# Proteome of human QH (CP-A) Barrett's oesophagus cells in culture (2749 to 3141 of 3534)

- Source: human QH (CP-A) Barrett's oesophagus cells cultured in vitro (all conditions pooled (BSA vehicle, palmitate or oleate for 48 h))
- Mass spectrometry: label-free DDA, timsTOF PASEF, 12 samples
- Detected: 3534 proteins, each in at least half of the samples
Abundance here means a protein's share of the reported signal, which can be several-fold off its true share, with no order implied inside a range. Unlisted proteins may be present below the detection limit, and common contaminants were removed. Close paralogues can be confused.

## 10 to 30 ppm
- ABCB6 – ATP-binding cassette sub-family B member 6
- ABCD1 – ATP-binding cassette sub-family D member 1
- ABHD11 – sn-1-specific diacylglycerol lipase ABHD11
- ABLIM1 – Actin-binding LIM protein 1
- ABLIM3 – Actin-binding LIM protein 3
- ACAP2 – Arf-GAP with coiled-coil, ANK repeat and PH domain-containing protein 2
- ACP1 – Low molecular weight phosphotyrosine protein phosphatase
- ADAM15 – Disintegrin and metalloproteinase domain-containing protein 15
- ADD3 – Gamma-adducin
- ADO – 2-aminoethanethiol dioxygenase
- AGAP3 – Arf-GAP with GTPase, ANK repeat and PH domain-containing protein 3
- AGO2 – Protein argonaute-2
- AGPAT4 – 1-acyl-sn-glycerol-3-phosphate acyltransferase delta
- AGRN – Agrin
- AHR – Aryl hydrocarbon receptor
- AIFM2 – Ferroptosis suppressor protein 1
- AKAP13 – A-kinase anchor protein 13
- AKAP8 – A-kinase anchor protein 8
- ALDH1A3 – Retinaldehyde dehydrogenase 3
- AMPD3 – AMP deaminase 3
- ANKHD1 – Ankyrin repeat and KH domain-containing protein 1
- APOBEC3C – DNA dC->dU-editing enzyme APOBEC-3C
- APOBEC3F – DNA dC->dU-editing enzyme APOBEC-3F
- APP – Amyloid-beta precursor protein
- AQR – RNA helicase aquarius
- ARFIP2 – Arfaptin-2
- ARHGAP12 – Rho GTPase-activating protein 12
- ARHGAP18 – Rho GTPase-activating protein 18
- ARHGAP26 – Rho GTPase-activating protein 26
- ARHGAP29 – Rho GTPase-activating protein 29
- ARHGEF2 – Rho guanine nucleotide exchange factor 2
- ARMH3 – Armadillo-like helical domain-containing protein 3
- ASAH1 – Acid ceramidase
- ATL2 – Atlastin-2
- ATP6V1C1 – V-type proton ATPase subunit C 1
- AVL9 – Late secretory pathway protein AVL9 homolog
- BAG5 – BAG family molecular chaperone regulator 5
- BRAP – BRCA1-associated protein
- BRAT1 – Integrator complex assembly factor BRAT1
- BTAF1 – TATA-binding protein-associated factor 172
- CAMK2G – Calcium/calmodulin-dependent protein kinase type II subunit gamma
- CAMSAP2 – Calmodulin-regulated spectrin-associated protein 2
- CASC3 – Protein CASC3
- CASP4 – Caspase-4
- CASP7 – Caspase-7
- CBR4 – 3-oxoacyl-[acyl-carrier-protein] reductase
- CCDC86 – Coiled-coil domain-containing protein 86
- CCDC9 – Coiled-coil domain-containing protein 9
- CCDC90B – Coiled-coil domain-containing protein 90B, mitochondrial
- CDC16 – Cell division cycle protein 16 homolog
- CDK1 – Cyclin-dependent kinase 1
- CDK12 – Cyclin-dependent kinase 12
- CDK5 – Cyclin-dependent kinase 5
- CDK9 – Cyclin-dependent kinase 9
- CDS2 – Phosphatidate cytidylyltransferase 2
- CELF1 – CUGBP Elav-like family member 1
- CERS6 – Ceramide synthase 6
- CERT1 – Ceramide transfer protein
- CHAMP1 – Chromosome alignment-maintaining phosphoprotein 1
- CHCHD5 – Coiled-coil-helix-coiled-coil-helix domain-containing protein 5
- CHCHD6 – MICOS complex subunit MIC25
- CIAO1 – Probable cytosolic iron-sulfur protein assembly protein CIAO1
- CLASP2 – CLIP-associating protein 2
- CLNS1A – Methylosome subunit pICln
- CLYBL – Citramalyl-CoA lyase, mitochondrial
- COG3 – Conserved oligomeric Golgi complex subunit 3
- COQ5 – 2-methoxy-6-polyprenyl-1,4-benzoquinol methylase, mitochondrial
- CORO7 – Coronin-7
- COX15 – Heme A synthase COX15
- CRNKL1 – Crooked neck-like protein 1
- CSK – Tyrosine-protein kinase CSK
- CSNK1D/CSNK1E – Casein kinase I isoform delta
- CUX1 – Homeobox protein cut-like 1
- CYB5B – Cytochrome b5 type B
- CYP20A1 – Cytochrome P450 20A1
- DAP – Death-associated protein 1
- DDX10 – Probable ATP-dependent RNA helicase DDX10
- DDX19A – ATP-dependent RNA helicase DDX19A
- DDX50 – ATP-dependent RNA helicase DDX50
- DGLUCY – D-glutamate cyclase, mitochondrial
- DHCR24 – Delta(24)-sterol reductase
- DHTKD1 – 2-oxoadipate dehydrogenase complex component E1
- DHX32 – Putative pre-mRNA-splicing factor ATP-dependent RNA helicase DHX32
- DLG3 – Disks large homolog 3
- DNAJB6 – DnaJ homolog subfamily B member 6
- DNAJC16 – DnaJ homolog subfamily C member 16
- DNAJC9 – DnaJ homolog subfamily C member 9
- DNMT1 – DNA (cytosine-5)-methyltransferase 1
- DNTTIP2 – Deoxynucleotidyltransferase terminal-interacting protein 2
- DUSP12 – Dual specificity protein phosphatase 12
- EBNA1BP2 – Probable rRNA-processing protein EBP2
- EIF2B4 – Translation initiation factor eIF2B subunit delta
- EIF2D – Eukaryotic translation initiation factor 2D
- EIF3F – Eukaryotic translation initiation factor 3 subunit F
- EIF4EBP2 – Eukaryotic translation initiation factor 4E-binding protein 2
- ENO2 – Gamma-enolase
- EOGT – EGF domain-specific O-linked N-acetylglucosamine transferase
- EPB41L1 – Band 4.1-like protein 1
- ERMP1 – Endoplasmic reticulum metallopeptidase 1
- ESF1 – ESF1 homolog
- ESRP1 – Epithelial splicing regulatory protein 1
- EVPL – Envoplakin
- EXOC6B – Exocyst complex component 6B
- EXOSC1 – Exosome complex component CSL4
- EXOSC4 – Exosome complex component RRP41
- EXOSC9 – Exosome complex component RRP45
- FAHD1 – Oxaloacetate tautomerase FAHD1, mitochondrial
- FAM169A – Soluble lamin-associated protein of 75 kDa
- FAM234A – Protein FAM234A
- FAM3C – Protein FAM3C
- FAM91A1 – Protein FAM91A1
- FAM98A – Protein FAM98A
- FAS – Tumor necrosis factor receptor superfamily member 6
- FASTKD2 – FAST kinase domain-containing protein 2, mitochondrial
- FBXO22 – F-box only protein 22
- FERMT1 – Fermitin family homolog 1
- FMNL1 – Formin-like protein 1
- FN3K – Fructosamine-3-kinase
- FNBP1L – Formin-binding protein 1-like
- FNDC3B – Fibronectin type III domain-containing protein 3B
- FOCAD – Focadhesin
- GET4 – Golgi to ER traffic protein 4 homolog
- GID8 – Glucose-induced degradation protein 8 homolog
- GNA13 – Guanine nucleotide-binding protein subunit alpha-13
- GNE – Bifunctional UDP-N-acetylglucosamine 2-epimerase/N-acetylmannosamine kinase
- GPATCH4 – G patch domain-containing protein 4
- GTF2E1 – General transcription factor IIE subunit 1
- GTF2E2 – Transcription initiation factor IIE subunit beta
- GTF3C2 – General transcription factor 3C polypeptide 2
- H1-3 – Histone H1.3
- HLTF – Helicase-like transcription factor
- HMGA2 – High mobility group protein HMGI-C
- HMGN3 – High mobility group nucleosome-binding domain-containing protein 3
- ICMT – Protein-S-isoprenylcysteine O-methyltransferase
- IFT27 – Intraflagellar transport protein 27 homolog
- IFT80/TRIM59 – Intraflagellar transport protein 80 homolog
- INF2 – Inverted formin-2
- INTS13 – Integrator complex subunit 13
- INTS14 – Integrator complex subunit 14
- INTS2 – Integrator complex subunit 2
- INTS3 – Integrator complex subunit 3
- INTS6 – Integrator complex subunit 6
- INTS7 – Integrator complex subunit 7
- ISCU – Iron-sulfur cluster assembly enzyme ISCU
- ISOC2 – Isochorismatase domain-containing protein 2
- ITCH/WWP1 – E3 ubiquitin-protein ligase Itchy homolog
- ITGA5 – Integrin alpha-5
- ITGA6 – Integrin alpha-6
- ITPRID2 – Protein ITPRID2
- KIAA2013 – Uncharacterized protein KIAA2013
- KIF11 – Kinesin-like protein KIF11
- KIF21A – Kinesin-like protein KIF21A
- KIF2A – Kinesin-like protein KIF2A
- KIF3A – Kinesin-like protein KIF3A
- KPNA2 – Importin subunit alpha-1
- LDHD – Probable D-lactate dehydrogenase, mitochondrial
- LLGL1 – Lethal(2) giant larvae protein homolog 1
- LRCH4 – Leucine-rich repeat and calponin homology domain-containing protein 4
- LSG1 – Large subunit GTPase 1 homolog
- LSM14B – Protein LSM14 homolog B
- LUC7L – Putative RNA-binding protein Luc7-like 1
- LZTFL1 – Leucine zipper transcription factor-like protein 1
- MAGED2 – Melanoma-associated antigen D2
- MAK16 – Protein MAK16 homolog
- MAN1B1 – Endoplasmic reticulum mannosyl-oligosaccharide 1,2-alpha-mannosidase
- MAP3K4 – Mitogen-activated protein kinase kinase kinase 4
- MAP4K4 – Mitogen-activated protein kinase kinase kinase kinase 4
- MBOAT2 – Membrane-bound glycerophospholipid O-acyltransferase 2
- MCAT – Malonyl-CoA-acyl carrier protein transacylase, mitochondrial
- MCM2 – DNA replication licensing factor MCM2
- MECP2 – Methyl-CpG-binding protein 2
- MEMO1 – Protein MEMO1
- METTL13 – eEF1A lysine and N-terminal methyltransferase
- MFAP1 – Microfibrillar-associated protein 1
- MGME1 – Mitochondrial genome maintenance exonuclease 1
- MICAL2/MICAL3 – [F-actin]-monooxygenase MICAL2
- MIGA1 – Mitoguardin 1
- MORF4L1 – Mortality factor 4-like protein 1
- MOV10 – Helicase MOV-10
- MRE11 – Double-strand break repair protein MRE11
- MRM1 – rRNA methyltransferase 1, mitochondrial
- MRPL21 – Large ribosomal subunit protein bL21m
- MRPL38 – Large ribosomal subunit protein mL38
- MRPL9 – Large ribosomal subunit protein bL9m
- MRPS2 – Small ribosomal subunit protein uS2m
- MSH6 – DNA mismatch repair protein Msh6
- MTHFD1L – Monofunctional C1-tetrahydrofolate synthase, mitochondrial
- MTMR1 – Phosphatidylinositol-3-phosphate phosphatase MTMR1
- MVD – Diphosphomevalonate decarboxylase
- MXRA8 – Matrix remodeling-associated protein 8
- NAXE – NAD(P)H-hydrate epimerase
- NCAPH – Condensin complex subunit 2
- NCOR2 – Nuclear receptor corepressor 2
- NDUFB8 – NADH dehydrogenase [ubiquinone] 1 beta subcomplex subunit 8, mitochondrial
- NEDD1 – Protein NEDD1
- NEMF – Ribosome quality control complex subunit NEMF
- NFIC/NFIX/NFIA – Nuclear factor 1 C-type
- NHLRC2 – NHL repeat-containing protein 2
- NIBAN1 – Protein Niban 1
- NIP7 – 60S ribosome subunit biogenesis protein NIP7 homolog
- NKRF – NF-kappa-B-repressing factor
- NLN – Neurolysin, mitochondrial
- NLRP2 – NACHT, LRR and PYD domains-containing protein 2
- NME7 – Nucleoside diphosphate kinase homolog 7
- NOC4L – Nucleolar complex protein 4 homolog
- NOL9 – Polynucleotide 5'-hydroxyl-kinase NOL9
- NOM1 – Nucleolar MIF4G domain-containing protein 1
- NOP10 – H/ACA ribonucleoprotein complex subunit 3
- NOSIP – Nitric oxide synthase-interacting protein
- NPC2 – NPC intracellular cholesterol transporter 2
- NUDT15 – Nucleotide triphosphate diphosphatase NUDT15
- NUP188 – Nucleoporin NUP188
- NUP210 – Nuclear pore membrane glycoprotein 210
- NXN – Nucleoredoxin
- OGA – Protein O-GlcNAcase
- ORC4 – Origin recognition complex subunit 4
- OSBPL1A – Oxysterol-binding protein-related protein 1
- PALM2AKAP2 – PALM2-AKAP2 fusion protein
- PARN – Poly(A)-specific ribonuclease PARN
- PARP14 – Protein mono-ADP-ribosyltransferase PARP14
- PAXBP1 – PAX3- and PAX7-binding protein 1
- PCYT2 – Ethanolamine-phosphate cytidylyltransferase
- PDCD10 – Programmed cell death protein 10
- PDS5A – Sister chromatid cohesion protein PDS5 homolog A
- PELO – Protein pelota homolog
- PHLDB1 – Pleckstrin homology-like domain family B member 1
- PI4K2A – Phosphatidylinositol 4-kinase type 2-alpha
- PIN1 – Peptidyl-prolyl cis-trans isomerase NIMA-interacting 1
- PKN2 – Serine/threonine-protein kinase N2
- PLAUR – Urokinase plasminogen activator surface receptor
- PLCB3 – 1-phosphatidylinositol 4,5-bisphosphate phosphodiesterase beta-3
- PLEKHA5 – Pleckstrin homology domain-containing family A member 5
- POLR1B – DNA-directed RNA polymerase I subunit RPA2
- POLR2I – DNA-directed RNA polymerase II subunit RPB9
- POLR3C – DNA-directed RNA polymerase III subunit RPC3
- POP1 – Ribonucleases P/MRP protein subunit POP1
- PPAN – Suppressor of SWI4 1 homolog
- PPAT – Amidophosphoribosyltransferase
- PPP1R8 – Nuclear inhibitor of protein phosphatase 1
- PPP4C – Serine/threonine-protein phosphatase 4 catalytic subunit
- PPP4R2 – Serine/threonine-protein phosphatase 4 regulatory subunit 2
- PPP5C – Serine/threonine-protein phosphatase 5
- PPP6R1 – Serine/threonine-protein phosphatase 6 regulatory subunit 1
- PRCC – Proline-rich protein PRCC
- PRKCI – Protein kinase C iota type
- PRPF39 – Pre-mRNA-processing factor 39
- PRPSAP2 – Phosphoribosyl pyrophosphate synthase-associated protein 2
- PRRC2A – Protein PRRC2A
- PRXL2A – Peroxiredoxin-like 2A
- PSMD8 – 26S proteasome non-ATPase regulatory subunit 8
- PSME3IP1 – PSME3-interacting protein
- PTER – N-acetyltaurine hydrolase
- PTK2 – Focal adhesion kinase 1
- PTRH1 – Peptidyl-tRNA hydrolase
- PWP2 – Periodic tryptophan protein 2 homolog
- QSOX2 – Sulfhydryl oxidase 2
- RAB22A – Ras-related protein Rab-22A
- RAB2B – Ras-related protein Rab-2B
- RAB9A – Ras-related protein Rab-9A
- RANBP6 – Ran-binding protein 6
- RASA1 – Ras GTPase-activating protein 1
- RBM15 – RNA-binding protein 15
- RBM22 – Pre-mRNA-splicing factor RBM22
- RBM26 – RNA-binding protein 26
- RBM34 – RNA-binding protein 34
- RELL1 – RELT-like protein 1
- RGS10 – Regulator of G-protein signaling 10
- RHBDD2 – Rhomboid domain-containing protein 2
- RHOG – Rho-related GTP-binding protein RhoG
- RICTOR – Rapamycin-insensitive companion of mTOR
- RIOK1 – Serine/threonine-protein kinase RIO1
- RNF31 – E3 ubiquitin-protein ligase RNF31
- RNF40 – E3 ubiquitin-protein ligase BRE1B
- RNMT – mRNA cap guanine-N(7) methyltransferase
- RPL13A – Large ribosomal subunit protein uL13
- RPL26L1 – Ribosomal protein uL24-like
- RPL36 – Large ribosomal subunit protein eL36
- RRM1 – Ribonucleoside-diphosphate reductase large subunit
- RRM2 – Ribonucleoside-diphosphate reductase subunit M2
- S100A9 – Protein S100-A9
- SAMD4B – Protein Smaug homolog 2
- SAMD9 – Sterile alpha motif domain-containing protein 9
- SARS2 – Serine--tRNA ligase, mitochondrial
- SBNO1 – Protein strawberry notch homolog 1
- SCAF4 – SR-related and CTD-associated factor 4
- SCD – Stearoyl-CoA desaturase
- SCEL – Sciellin
- SCLY – Selenocysteine lyase
- SCYL1 – N-terminal kinase-like protein
- SCYL3 – Protein-associating with the carboxyl-terminal domain of ezrin
- SDHAF2 – Succinate dehydrogenase assembly factor 2, mitochondrial
- SEC16A – Protein transport protein Sec16A
- SEC24A – Protein transport protein Sec24A
- SEPHS2 – Selenide, water dikinase 2
- SETD7 – Histone-lysine N-methyltransferase SETD7
- SFXN2 – Sideroflexin-2
- SH3GL1 – Endophilin-A2
- SH3GLB2 – Endophilin-B2
- SIAE – Sialate O-acetylesterase
- SIN3A – Paired amphipathic helix protein Sin3a
- SIN3B – Paired amphipathic helix protein Sin3b
- SLC12A4/SLC12A6 – Solute carrier family 12 member 4
- SLC20A2 – Sodium-dependent phosphate transporter 2
- SLC27A4 – Long-chain fatty acid transport protein 4
- SLC38A10 – Solute carrier family 38 member 10
- SLCO2A1 – Solute carrier organic anion transporter family member 2A1
- SLMAP – Sarcolemmal membrane-associated protein
- SMAD2/SMAD3 – Mothers against decapentaplegic homolog 2
- SMARCA4 – SWI/SNF-related matrix-associated actin-dependent regulator of chromatin subfamily A member 4
- SMARCAD1 – SWI/SNF-related matrix-associated actin-dependent regulator of chromatin subfamily A containing DEAD/H box 1
- SMARCD2 – SWI/SNF-related matrix-associated actin-dependent regulator of chromatin subfamily D member 2
- SMG1 – Serine/threonine-protein kinase SMG1
- SMG8 – Nonsense-mediated mRNA decay factor SMG8
- SPATS2 – Spermatogenesis-associated serine-rich protein 2
- SPOUT1 – 28S rRNA (uridine-N(3))-methyltransferase
- SQLE – Squalene monooxygenase
- SRI – Sorcin
- SRM – Spermidine synthase
- SSH3 – Protein phosphatase Slingshot homolog 3
- STAG1 – Cohesin subunit SA-1
- STAG2 – Cohesin subunit SA-2
- STK10 – Serine/threonine-protein kinase 10
- STK3 – Serine/threonine-protein kinase 3
- STK38 – Serine/threonine-protein kinase 38
- STX18 – Syntaxin-18
- SUPT6H – Transcription elongation factor SPT6
- SWAP70 – Switch-associated protein 70
- TAOK3 – Serine/threonine-protein kinase TAO3
- TBC1D10B – TBC1 domain family member 10B
- TBC1D9B – TBC1 domain family member 9B
- TBCB – Tubulin-folding cofactor B
- TBK1 – Serine/threonine-protein kinase TBK1
- TBL3 – Transducin beta-like protein 3
- TCEAL3/TCEAL6/TCEAL5 – Transcription elongation factor A protein-like 3
- TCOF1 – Treacle protein
- TEX10 – Testis-expressed protein 10
- TGOLN2 – Trans-Golgi network integral membrane protein 2
- THOC1 – THO complex subunit 1
- THOC5 – THO complex subunit 5
- THOC6 – THO complex subunit 6
- TLK2 – Serine/threonine-protein kinase tousled-like 2
- TMED1 – Transmembrane emp24 domain-containing protein 1
- TMEM87A – Transmembrane protein 87A
- TMF1 – TATA element modulatory factor
- TOLLIP – Toll-interacting protein
- TONSL – Tonsoku-like protein
- TP53I11 – Tumor protein p53-inducible protein 11
- TPBG – Trophoblast glycoprotein
- TPX2 – Targeting protein for Xklp2
- TRADD – Tumor necrosis factor receptor type 1-associated DEATH domain protein
- TRIM47 – E3 ubiquitin-protein ligase TRIM47
- TRIP13 – Pachytene checkpoint protein 2 homolog
- TRIR – Telomerase RNA component interacting RNase
- TRMT11 – tRNA (guanine(10)-N(2))-methyltransferase TRMT11
- TRMT61A – tRNA (adenine(58)-N(1))-methyltransferase catalytic subunit TRMT61A
- TSC22D2/TSC22D1 – TSC22 domain family protein 2
- TTC4 – Tetratricopeptide repeat protein 4
- TTI2 – TELO2-interacting protein 2
- UACA – Uveal autoantigen with coiled-coil domains and ankyrin repeats
- UAP1L1 – UDP-N-acetylhexosamine pyrophosphorylase-like protein 1
- UBE2Q1 – Ubiquitin-conjugating enzyme E2 Q1
- UBE2V1 – Ubiquitin-conjugating enzyme E2 variant 1
- UBR5 – E3 ubiquitin-protein ligase UBR5
- UEVLD – Ubiquitin-conjugating enzyme E2 variant 3
- URB1 – Nucleolar pre-ribosomal-associated protein 1
- USP11 – Ubiquitin carboxyl-terminal hydrolase 11
- UTP20 – Small subunit processome component 20 homolog
- UTP25 – U3 small nucleolar RNA-associated protein 25 homolog
- VARS2 – Valine--tRNA ligase, mitochondrial
- VIRMA – Protein virilizer homolog
- VPS11 – Vacuolar protein sorting-associated protein 11 homolog
- VPS53 – Vacuolar protein sorting-associated protein 53 homolog
- VRK1 – Serine/threonine-protein kinase VRK1
- VTA1 – Vacuolar protein sorting-associated protein VTA1 homolog
- WAPL – Wings apart-like protein homolog
- WARS2 – Tryptophan--tRNA ligase, mitochondrial
- WDR4 – tRNA (guanine-N(7)-)-methyltransferase non-catalytic subunit WDR4
- WDR45B – WD repeat domain phosphoinositide-interacting protein 3
- WDR5 – WD repeat-containing protein 5
- WDR55 – WD repeat-containing protein 55
- WDR74 – WD repeat-containing protein 74
- WLS – Protein wntless homolog
- XAB2 – Pre-mRNA-splicing factor SYF1
- XPO5 – Exportin-5
- XRCC1 – DNA repair protein XRCC1
- YAP1 – Transcriptional coactivator YAP1
- YTHDF1 – YTH domain-containing family protein 1
- YY1 – Transcriptional repressor protein YY1
- ZC3H4 – Zinc finger CCCH domain-containing protein 4
- ZFP36L1 – mRNA decay activator protein ZFP36L1
- ZNF24 – Zinc finger protein 24
- ZNF384 – Zinc finger protein 384
- ZNG1E/ZNG1C/ZNG1A/… – Zinc-regulated GTPase metalloprotein activator 1E